Title: relE mRNA interferase toxin RelE in Escherichia coli

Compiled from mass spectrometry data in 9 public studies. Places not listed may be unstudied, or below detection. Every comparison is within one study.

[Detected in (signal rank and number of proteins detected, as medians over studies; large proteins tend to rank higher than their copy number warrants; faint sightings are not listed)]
cultured cells | rank 1500 of 2200 (8 studies, middle half 960 to 1600)

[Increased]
editing-deficient IleRS vs wild-type IleRS, both with clpB deletion and valine added, in Escherichia coli K-12 cells: 1.7-fold (n=4)
norvaline added vs no addition, editing-deficient IleRS with clpB deletion, in Escherichia coli K-12 cells: 1.7-fold (n=4)
hfq deletion vs wild type, in Escherichia coli K-12 MG1655 cells grown in Gutnick minimal medium and nitrogen-starved for 24 h: 1.5-fold (n=3)